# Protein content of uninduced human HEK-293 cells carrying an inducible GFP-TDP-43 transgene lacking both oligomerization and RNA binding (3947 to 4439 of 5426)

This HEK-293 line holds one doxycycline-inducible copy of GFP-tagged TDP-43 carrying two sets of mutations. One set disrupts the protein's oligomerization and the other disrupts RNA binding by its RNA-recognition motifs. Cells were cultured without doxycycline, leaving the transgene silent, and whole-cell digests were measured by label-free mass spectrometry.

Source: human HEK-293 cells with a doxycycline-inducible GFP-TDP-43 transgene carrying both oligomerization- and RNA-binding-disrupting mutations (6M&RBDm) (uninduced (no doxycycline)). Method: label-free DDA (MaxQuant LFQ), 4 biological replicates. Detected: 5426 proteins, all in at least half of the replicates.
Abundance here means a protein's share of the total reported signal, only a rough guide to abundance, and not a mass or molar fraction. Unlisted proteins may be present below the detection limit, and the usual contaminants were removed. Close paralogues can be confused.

3947. SEPHS2; 11 ppm
3948. CCNB2; 11 ppm
3949. NDUFA12; 11 ppm
3950. ZNF687; 11 ppm
3951. LRCH2; 11 ppm
3952. RHOT1; 11 ppm
3953. UBE2R2; 11 ppm
3954. TIPIN; 11 ppm
3955. RAD51C; 11 ppm
3956. CCDC25; 11 ppm
3957. TRMT10A; 11 ppm
3958. MAGT1; 11 ppm
3959. DLG3; 11 ppm
3960. GPALPP1; 11 ppm
3961. ZNF644; 11 ppm
3962. DDX11L8/DDX12P; 11 ppm
3963. NF2; 11 ppm
3964. TMEM33; 11 ppm
3965. TARBP2; 11 ppm
3966. CTSA; 11 ppm
3967. ZNF24; 11 ppm
3968. STAT5B/STAT5A; 11 ppm
3969. COQ9; 11 ppm
3970. NSD1; 11 ppm
3971. NDUFB4; 11 ppm
3972. NTHL1; 11 ppm
3973. SHCBP1; 11 ppm
3974. AKAP13; 11 ppm
3975. ATG2B; 11 ppm
3976. MTHFS; 11 ppm
3977. NEK7; 11 ppm
3978. DPH5; 11 ppm
3979. COMMD10; 11 ppm
3980. VPS35L; 11 ppm
3981. PYGO2; 11 ppm
3982. ASF1A; 11 ppm
3983. P3H4; 11 ppm
3984. MAP7D2; 11 ppm
3985. CD320; 11 ppm
3986. RPP30; 11 ppm
3987. ATG16L1; 11 ppm
3988. DCAKD; 11 ppm
3989. RAD23A; 11 ppm
3990. BAG1; 11 ppm
3991. GCC1; 11 ppm
3992. ADD2; 11 ppm
3993. ARFGEF1; 11 ppm
3994. FOXRED1; 11 ppm
3995. PRPF39; 11 ppm
3996. CCS; 11 ppm
3997. IMP4; 11 ppm
3998. COA1; 11 ppm
3999. TTC38; 11 ppm
4000. HMCES; 11 ppm
4001. PRMT7; 11 ppm
4002. TPMT; 11 ppm
4003. RIOX2; 11 ppm
4004. CDCA3; 11 ppm
4005. ARHGAP8; 11 ppm
4006. SEC11A; 11 ppm
4007. GNPAT; 11 ppm
4008. PVR; 11 ppm
4009. COG5; 11 ppm
4010. SNRNP27; 11 ppm
4011. NSUN4; 11 ppm
4012. SNX17; 11 ppm
4013. PSMC3IP; 11 ppm
4014. CNTN1; 11 ppm
4015. PMS1; 11 ppm
4016. C2orf49; 11 ppm
4017. MVD; 11 ppm
4018. POLR2L; 11 ppm
4019. FRA10AC1; 11 ppm
4020. DNAJC6; 11 ppm
4021. NDUFS5; 11 ppm
4022. CNOT4; 11 ppm
4023. THADA; 11 ppm
4024. PSTPIP2; 11 ppm
4025. ADGRE5; 11 ppm
4026. CD46; 10 ppm
4027. HINT3; 10 ppm
4028. PDLIM3; 10 ppm
4029. EFNB1; 10 ppm
4030. NEDD4L; 10 ppm
4031. VPS13A; 10 ppm
4032. CEP250; 10 ppm
4033. NCOR2; 10 ppm
4034. RALBP1; 10 ppm
4035. SLC30A1; 10 ppm
4036. PIP5K1A; 10 ppm
4037. SNX25; 10 ppm
4038. TAF9B; 10 ppm
4039. MVB12A; 10 ppm
4040. IFT81; 10 ppm
4041. NFKB1; 10 ppm
4042. LSG1; 10 ppm
4043. ARMC10; 10 ppm
4044. GUSB; 10 ppm
4045. SYF2; 10 ppm
4046. GPRIN1; 10 ppm
4047. OXSM; 10 ppm
4048. OVCA2; 10 ppm
4049. HAUS7; 10 ppm
4050. RFX5; 10 ppm
4051. PIK3C2A; 10 ppm
4052. ODR4; 10 ppm
4053. ATG9A; 10 ppm
4054. NFKB2; 10 ppm
4055. NCK1; 10 ppm
4056. CBX2; 10 ppm
4057. BMI1; 10 ppm
4058. RUFY3; 10 ppm
4059. CDC42BPB; 10 ppm
4060. EIF4EBP2; 10 ppm
4061. KIF18B; 10 ppm
4062. HERC5; 10 ppm
4063. YTHDC1; 10 ppm
4064. RBPJ; 10 ppm
4065. GOLGA7; 10 ppm
4066. YIPF4; 10 ppm
4067. HERC4; 10 ppm
4068. PDZD11; 10 ppm
4069. BAK1; 10 ppm
4070. COL14A1; 10 ppm
4071. MED15; 10 ppm
4072. ARF6; 10 ppm
4073. HOXB9; 10 ppm
4074. QTRT1; 10 ppm
4075. PDPK1; 10 ppm
4076. ZFP30; 10 ppm
4077. B3GAT3; 10 ppm
4078. SFT2D3; 10 ppm
4079. NUB1; 10 ppm
4080. ANKRD52; 10 ppm
4081. UIMC1; 10 ppm
4082. ALG1; 10 ppm
4083. APLP2; 10 ppm
4084. ZNF609; 10 ppm
4085. SEPTIN3; 10 ppm
4086. FARP2; 10 ppm
4087. STXBP2; 10 ppm
4088. EML1; 9.9 ppm
4089. ATP2B3/ATP2B2; 9.9 ppm
4090. MRPL34; 9.9 ppm
4091. VPS26C; 9.9 ppm
4092. ZFC3H1; 9.9 ppm
4093. VARS2; 9.9 ppm
4094. ECT2; 9.9 ppm
4095. ZNF146; 9.9 ppm
4096. COMMD4; 9.9 ppm
4097. SDR39U1; 9.9 ppm
4098. KIF15; 9.8 ppm
4099. L2HGDH; 9.8 ppm
4100. APOBEC3C; 9.8 ppm
4101. B3GLCT; 9.8 ppm
4102. SP3; 9.8 ppm
4103. RPP25L; 9.8 ppm
4104. TIMM17B; 9.8 ppm
4105. SLC30A9; 9.8 ppm
4106. ITM2C; 9.8 ppm
4107. HEATR5B; 9.8 ppm
4108. NCOA7; 9.8 ppm
4109. NCOA6; 9.8 ppm
4110. MAPK9; 9.7 ppm
4111. RBM7; 9.7 ppm
4112. L3HYPDH; 9.7 ppm
4113. ALG13; 9.7 ppm
4114. SCAF1; 9.7 ppm
4115. MANBAL; 9.7 ppm
4116. RNPC3; 9.7 ppm
4117. PIAS2; 9.7 ppm
4118. ARID1B; 9.7 ppm
4119. ALG8; 9.7 ppm
4120. AFG2B; 9.6 ppm
4121. WDR6; 9.6 ppm
4122. RAB12; 9.6 ppm
4123. STK24; 9.6 ppm
4124. USP22; 9.6 ppm
4125. RAB3D; 9.6 ppm
4126. MED21; 9.6 ppm
4127. ARHGAP35; 9.6 ppm
4128. SETX; 9.6 ppm
4129. GPATCH1; 9.6 ppm
4130. SHPK; 9.6 ppm
4131. INPP1; 9.6 ppm
4132. ZYG11B; 9.6 ppm
4133. ACSF2; 9.6 ppm
4134. QRSL1; 9.6 ppm
4135. NRDE2; 9.6 ppm
4136. TFDP1; 9.6 ppm
4137. ERLEC1; 9.6 ppm
4138. USP30; 9.5 ppm
4139. SIN3B; 9.5 ppm
4140. ANK2; 9.5 ppm
4141. RAB5B; 9.5 ppm
4142. NEXN; 9.5 ppm
4143. MAPK13; 9.5 ppm
4144. HTRA2; 9.5 ppm
4145. CPPED1; 9.5 ppm
4146. RABGAP1L; 9.5 ppm
4147. NUDT16L1; 9.5 ppm
4148. MARCHF5; 9.5 ppm
4149. RAB29; 9.4 ppm
4150. PLCB3; 9.4 ppm
4151. TSEN54; 9.4 ppm
4152. BCAP29; 9.4 ppm
4153. ITGA2; 9.4 ppm
4154. DCP1B; 9.4 ppm
4155. COG3; 9.4 ppm
4156. ITPR2; 9.4 ppm
4157. POLR1F; 9.4 ppm
4158. ACP2; 9.4 ppm
4159. DNAAF2; 9.4 ppm
4160. SWAP70; 9.4 ppm
4161. RABEPK; 9.4 ppm
4162. GLIPR2; 9.4 ppm
4163. CCDC88A; 9.4 ppm
4164. DIAPH3; 9.3 ppm
4165. LRRFIP2; 9.3 ppm
4166. MRTFA; 9.3 ppm
4167. CCP110; 9.3 ppm
4168. BUD13; 9.3 ppm
4169. TRIM65; 9.3 ppm
4170. TAOK2; 9.3 ppm
4171. MAEA; 9.3 ppm
4172. DIAPH2; 9.3 ppm
4173. RNF220; 9.3 ppm
4174. ESS2; 9.2 ppm
4175. EXOSC2; 9.2 ppm
4176. ULK3; 9.2 ppm
4177. GAN; 9.2 ppm
4178. BPHL; 9.2 ppm
4179. CASP2; 9.2 ppm
4180. FOXP1; 9.2 ppm
4181. ZFP64; 9.2 ppm
4182. SSX2IP; 9.2 ppm
4183. MED22; 9.2 ppm
4184. REPIN1; 9.2 ppm
4185. PTCD1; 9.2 ppm
4186. PPOX; 9.2 ppm
4187. CYP20A1; 9.2 ppm
4188. BRMS1L; 9.2 ppm
4189. EZH2; 9.2 ppm
4190. PIP4K2A; 9.2 ppm
4191. MAPKAPK5; 9.2 ppm
4192. NPTX1; 9.2 ppm
4193. DNMBP; 9.1 ppm
4194. GGA3; 9.1 ppm
4195. MBOAT7; 9.1 ppm
4196. KCTD3; 9.1 ppm
4197. N4BP1; 9.1 ppm
4198. CEP350; 9.1 ppm
4199. RABIF; 9.1 ppm
4200. MIOS; 9.1 ppm
4201. LRCH3; 9.1 ppm
4202. ZCCHC17; 9.1 ppm
4203. SLC5A6; 9 ppm
4204. MAN1A2; 9 ppm
4205. LENG8; 9 ppm
4206. PRORP; 9 ppm
4207. RFT1; 9 ppm
4208. TCF3; 9 ppm
4209. TRAPPC4; 9 ppm
4210. POMK; 9 ppm
4211. MIB1; 9 ppm
4212. FBXO5; 9 ppm
4213. USP33; 9 ppm
4214. MCU; 8.9 ppm
4215. DNAJC13; 8.9 ppm
4216. WASHC5; 8.9 ppm
4217. ZNF346; 8.9 ppm
4218. LATS1; 8.9 ppm
4219. FHIP2A; 8.9 ppm
4220. ATXN3; 8.9 ppm
4221. UBR1; 8.9 ppm
4222. TBC1D24; 8.9 ppm
4223. SMPDL3B; 8.9 ppm
4224. USP28; 8.9 ppm
4225. MED12; 8.9 ppm
4226. AIFM2; 8.9 ppm
4227. GMNN; 8.9 ppm
4228. COMMD6; 8.9 ppm
4229. RBP1; 8.8 ppm
4230. LDAH; 8.8 ppm
4231. LIN9; 8.8 ppm
4232. CPNE8; 8.8 ppm
4233. MPHOSPH8; 8.8 ppm
4234. APBB1; 8.8 ppm
4235. EMB; 8.8 ppm
4236. NSUN6; 8.8 ppm
4237. TXNDC15; 8.8 ppm
4238. NECAP1; 8.8 ppm
4239. TCEAL4; 8.8 ppm
4240. TLK2; 8.8 ppm
4241. ARL2; 8.8 ppm
4242. TIMM21; 8.8 ppm
4243. RPUSD3; 8.7 ppm
4244. MALSU1; 8.7 ppm
4245. ELAVL2/ELAVL4; 8.7 ppm
4246. RAB33B; 8.7 ppm
4247. YJU2; 8.7 ppm
4248. TOR1B; 8.7 ppm
4249. MLST8; 8.7 ppm
4250. RMND5A; 8.7 ppm
4251. NOP9; 8.7 ppm
4252. CHMP2A; 8.6 ppm
4253. HDAC3; 8.6 ppm
4254. SAP30; 8.6 ppm
4255. FHL2; 8.6 ppm
4256. RNF25; 8.6 ppm
4257. CASC3; 8.6 ppm
4258. JPH1; 8.6 ppm
4259. RABEP2; 8.6 ppm
4260. ENDOD1; 8.6 ppm
4261. RNF181; 8.6 ppm
4262. SIRT5; 8.6 ppm
4263. INTS1; 8.5 ppm
4264. SH3KBP1; 8.5 ppm
4265. RSL24D1; 8.5 ppm
4266. DCTD; 8.5 ppm
4267. C1orf52; 8.5 ppm
4268. TSEN34; 8.5 ppm
4269. GTF2H1; 8.5 ppm
4270. RPP40; 8.5 ppm
4271. UBXN6; 8.5 ppm
4272. TTC13; 8.5 ppm
4273. RBFOX2/RBFOX1; 8.5 ppm
4274. DAPK3; 8.5 ppm
4275. RWDD4; 8.5 ppm
4276. NDUFB7; 8.5 ppm
4277. NKTR; 8.4 ppm
4278. TOP3A; 8.4 ppm
4279. VPS18; 8.4 ppm
4280. COL6A1; 8.4 ppm
4281. IFT22; 8.4 ppm
4282. B4GAT1; 8.4 ppm
4283. NFIA; 8.4 ppm
4284. MEAF6; 8.4 ppm
4285. TONSL; 8.4 ppm
4286. MTF2; 8.4 ppm
4287. RBMX2; 8.4 ppm
4288. SLC35B2; 8.4 ppm
4289. RWDD1; 8.4 ppm
4290. MIS12; 8.3 ppm
4291. MECR; 8.3 ppm
4292. POLG; 8.3 ppm
4293. FAM20B; 8.3 ppm
4294. ADA; 8.3 ppm
4295. CAMSAP3; 8.3 ppm
4296. SLC38A1; 8.3 ppm
4297. ZWINT; 8.3 ppm
4298. VPS8; 8.3 ppm
4299. STX16; 8.3 ppm
4300. FKBP14; 8.3 ppm
4301. WASHC3; 8.3 ppm
4302. TADA3; 8.3 ppm
4303. DPH2; 8.3 ppm
4304. NR2C2; 8.3 ppm
4305. WDR89; 8.3 ppm
4306. POLR3G; 8.3 ppm
4307. ABI2; 8.2 ppm
4308. CRELD2; 8.2 ppm
4309. DENND4C; 8.2 ppm
4310. CLK3; 8.2 ppm
4311. ATP2B4; 8.2 ppm
4312. RCOR3; 8.2 ppm
4313. PNISR; 8.2 ppm
4314. ZNF512B; 8.2 ppm
4315. NCS1; 8.2 ppm
4316. STK10; 8.2 ppm
4317. NOVA2/NOVA1; 8.2 ppm
4318. DCP2; 8.2 ppm
4319. HEATR6; 8.2 ppm
4320. RASA1; 8.2 ppm
4321. NXN; 8.2 ppm
4322. TBC1D9B; 8.2 ppm
4323. MTFP1; 8.2 ppm
4324. CHD2; 8.2 ppm
4325. INTS2; 8.2 ppm
4326. USE1; 8.2 ppm
4327. HSD17B7; 8.1 ppm
4328. POLE2; 8.1 ppm
4329. TMX4; 8.1 ppm
4330. KDM5C; 8.1 ppm
4331. P3H3; 8.1 ppm
4332. GFM2; 8.1 ppm
4333. TRIM27; 8.1 ppm
4334. EIF4EBP1; 8.1 ppm
4335. MAP2K6; 8.1 ppm
4336. MAP1A; 8.1 ppm
4337. MUL1; 8.1 ppm
4338. PTPN12; 8.1 ppm
4339. AKAP17A; 8 ppm
4340. DGCR8; 8 ppm
4341. VPS26B; 8 ppm
4342. PPP3CB; 8 ppm
4343. FN3KRP; 8 ppm
4344. CDC25C; 8 ppm
4345. BRPF1; 8 ppm
4346. TAF7; 8 ppm
4347. PPM1B; 8 ppm
4348. CCNA2; 8 ppm
4349. LYPLAL1; 8 ppm
4350. TDRD3; 8 ppm
4351. SPAST; 8 ppm
4352. SATB2; 8 ppm
4353. SV2A; 8 ppm
4354. CAMKK2; 8 ppm
4355. JAGN1; 8 ppm
4356. XPC; 8 ppm
4357. ZNF503; 8 ppm
4358. METTL14; 8 ppm
4359. DOT1L; 8 ppm
4360. AP4E1; 8 ppm
4361. NDUFAF1; 8 ppm
4362. CDK5RAP2; 8 ppm
4363. RAB4A; 7.9 ppm
4364. UCKL1; 7.9 ppm
4365. GTSE1; 7.9 ppm
4366. HAUS2; 7.9 ppm
4367. CIBAR1; 7.9 ppm
4368. METTL5; 7.9 ppm
4369. SENP1; 7.9 ppm
4370. PNKP; 7.9 ppm
4371. TDRKH; 7.9 ppm
4372. PTPN2; 7.9 ppm
4373. PNMA2; 7.9 ppm
4374. GALT; 7.8 ppm
4375. CYB5R4; 7.8 ppm
4376. FAM118B; 7.8 ppm
4377. PKNOX1; 7.8 ppm
4378. DYRK1A; 7.8 ppm
4379. USP3; 7.8 ppm
4380. ACTR5; 7.8 ppm
4381. DNMT3A; 7.8 ppm
4382. ERCC5; 7.8 ppm
4383. FAIM; 7.8 ppm
4384. RALGAPA1; 7.8 ppm
4385. TMED1; 7.8 ppm
4386. BAD; 7.8 ppm
4387. VEZT; 7.8 ppm
4388. DGKE; 7.8 ppm
4389. BLTP3B; 7.7 ppm
4390. CARMIL1; 7.7 ppm
4391. ELP4; 7.7 ppm
4392. FAM120B; 7.7 ppm
4393. ENDOG; 7.7 ppm
4394. ZFPL1; 7.7 ppm
4395. BRIP1; 7.7 ppm
4396. SGPP1; 7.7 ppm
4397. HRAS; 7.7 ppm
4398. CDK5RAP1; 7.7 ppm
4399. RPS6KA5; 7.7 ppm
4400. NSMCE4A; 7.7 ppm
4401. TTC9C; 7.7 ppm
4402. RBM15B; 7.6 ppm
4403. ASCC2; 7.6 ppm
4404. KHDC4; 7.6 ppm
4405. TMEM222; 7.6 ppm
4406. COG1; 7.6 ppm
4407. SAMD1; 7.6 ppm
4408. JAK1; 7.6 ppm
4409. NUMB; 7.6 ppm
4410. DMAC1; 7.6 ppm
4411. TMEM263; 7.5 ppm
4412. SMIM20; 7.5 ppm
4413. MID1; 7.5 ppm
4414. MED16; 7.5 ppm
4415. PROCR; 7.5 ppm
4416. BAG4; 7.5 ppm
4417. USP1; 7.5 ppm
4418. BCL11A; 7.5 ppm
4419. EI24; 7.5 ppm
4420. SPINT2; 7.5 ppm
4421. NFRKB; 7.5 ppm
4422. TPD52L1; 7.5 ppm
4423. MASTL; 7.5 ppm
4424. POLR3H; 7.5 ppm
4425. SDF2; 7.5 ppm
4426. PRKAR2B; 7.5 ppm
4427. PPFIBP1; 7.4 ppm
4428. PIK3R2; 7.4 ppm
4429. NRF1; 7.4 ppm
4430. AURKA; 7.4 ppm
4431. MTMR12; 7.4 ppm
4432. CCNY; 7.4 ppm
4433. L3MBTL3; 7.4 ppm
4434. URGCP; 7.4 ppm
4435. MAIP1; 7.4 ppm
4436. DOCK4; 7.3 ppm
4437. CRBN; 7.3 ppm
4438. CCDC8; 7.3 ppm
4439. UNK; 7.3 ppm